## Mtmr3 – Phosphatidylinositol-3,5-bisphosphate 3-phosphatase MTMR3 in Rattus norvegicus

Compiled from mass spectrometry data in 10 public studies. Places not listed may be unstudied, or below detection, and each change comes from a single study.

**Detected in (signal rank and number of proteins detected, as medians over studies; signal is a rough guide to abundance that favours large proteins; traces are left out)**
* primitive heart tube  #2700 of 7100 (1 study)
* prostate  #2100 of 3900 (1 study)
* heart primordium  #3400 of 7200 (1 study)
* INS-1E cells  #4600 of 10000 (1 study)
* heart  #3900 of 6700 (1 study)
* hippocampus  #4800 of 8000 (3 studies, 3600 to 5300)
* spinal cord  #4700 of 7100 (1 study)
* neurointermediate lobe of pituitary  #5100 of 7800 (1 study)

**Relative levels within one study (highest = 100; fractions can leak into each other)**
* fractions of INS-1E cells: cytoplasm 100, whole 34, nucleus 9, membranes 6

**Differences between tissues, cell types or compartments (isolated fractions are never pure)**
* Rattus norvegicus INS-1E cells | cytoplasm vs total lysate | 2.3× higher (n=3)
* Rattus norvegicus INS-1E cells | membrane fraction vs total lysate | 6.2× lower (n=3)
* Rattus norvegicus INS-1E cells | nucleus vs total lysate | 3.9× lower (n=3)

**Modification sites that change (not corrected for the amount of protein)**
* S1002 phosphorylation (Q5PQT2): kidney of Wistar rats | cyclosporine A (3 days) vs saline vehicle | 1.5× lower (n=4)